Title: Peptidyl-prolyl cis-trans isomerase (ZMO1712) in Zymomonas mobilis

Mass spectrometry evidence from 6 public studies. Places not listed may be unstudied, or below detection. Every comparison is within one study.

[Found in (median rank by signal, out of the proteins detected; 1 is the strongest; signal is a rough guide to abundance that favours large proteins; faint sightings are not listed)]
cultured cells | #740 of 1500 (6 studies, 670 to 920)

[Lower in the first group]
extracellular fraction (culture supernatant) of Zymomonas mobilis ZM4 expressing Caulobacter crescentus glycosyl hydrolase GH3; cellobiose-adapted growth vs glucose growth: 7-fold (n=3)
extracellular fraction (culture supernatant) of Zymomonas mobilis ZM4 expressing Caulobacter crescentus glycosyl hydrolase GH3; sucrose-adapted growth vs glucose growth: 2.2-fold (n=3)
Zymomonas mobilis ZM4 cultures grown anaerobically; 100% hydrolysate vs minimal medium: 1.8-fold (n=3)
Zymomonas mobilis ZM4 cultures grown anaerobically; 0.3 M ethanol vs untreated minimal medium: 1.8-fold (n=3)
Zymomonas mobilis ZM4 cultures grown anaerobically; 0.6 M ethanol vs untreated minimal medium: 2-fold (n=3)
Zymomonas mobilis ZM4 cultures grown anaerobically; 0.8 M ethanol vs untreated minimal medium: 2-fold (n=3)
Zymomonas mobilis ZM4 cultures grown anaerobically; 0.15 M isobutanol vs untreated minimal medium: 2.1-fold (n=4)